**40S ribosomal protein S7 (RPS7), Canis lupus**

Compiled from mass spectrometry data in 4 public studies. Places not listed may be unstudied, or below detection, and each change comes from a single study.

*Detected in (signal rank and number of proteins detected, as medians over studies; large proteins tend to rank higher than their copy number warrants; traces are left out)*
endothelial colony-forming cells — no. 380 of 7200 (1 study)

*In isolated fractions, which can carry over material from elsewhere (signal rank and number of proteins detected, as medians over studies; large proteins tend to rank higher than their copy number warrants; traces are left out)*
duodenum, mucus — no. 330 of 3300 (1 study)
ileum, mucus — no. 370 of 3100 (1 study)
jejunum, mucus — no. 430 of 3500 (1 study)
cecum, mucus — no. 400 of 2700 (1 study)
dog uterine stromal cells, extracellular vesicles — no. 380 of 2200 (1 study)
proximal colon, mucus — no. 620 of 3200 (1 study)
distal colon, mucus — no. 740 of 3600 (1 study)

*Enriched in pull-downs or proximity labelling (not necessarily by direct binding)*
Pals1-APEX2-EGFP (0 min) vs NES-APEX2 control, in streptavidin pull-downs of APEX2 proximity-labelled proteins from MDCK-II cells: 2.3x (n=4)